CLIP1, CAP-Gly domain containing linker protein 1 in Bos taurus

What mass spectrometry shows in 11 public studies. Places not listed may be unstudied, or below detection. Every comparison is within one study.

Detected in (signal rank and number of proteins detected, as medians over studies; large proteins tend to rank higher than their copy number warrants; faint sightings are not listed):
- arcuate nucleus — rank 370 of 4300 (1 study)
- blastocyst — rank 310 of 2200 (2 studies, 170 to 440)
- granulosa cells — rank 430 of 4100 (1 study)
- rumen epithelium — rank 550 of 3000 (1 study)
- myoblasts — rank 1000 of 4800 (1 study)
- testis — rank 1100 of 4400 (1 study)
- kidney — rank 1300 of 5200 (1 study)
- MDBK cells — rank 1100 of 3100 (1 study)
- MDBK cells (Bos taurus with Caprine alphaherpesvirus 1) — rank 1100 of 3100 (1 study)
- submandibular gland — rank 1300 of 3100 (1 study)

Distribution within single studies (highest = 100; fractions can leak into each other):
- blastocyst 100, 4-6 cell embryo 5

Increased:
- blastocyst vs 8-12 cell stage, in pools of 4 in vivo-developed embryos from Holstein donor cows: quantified only in blastocyst (n=4)

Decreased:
- conventional differentiation medium vs undifferentiated myoblasts in myoblast medium, in primary bovine myoblast lines derived from skeletal muscle and expanded in culture: 1.7-fold (n=2)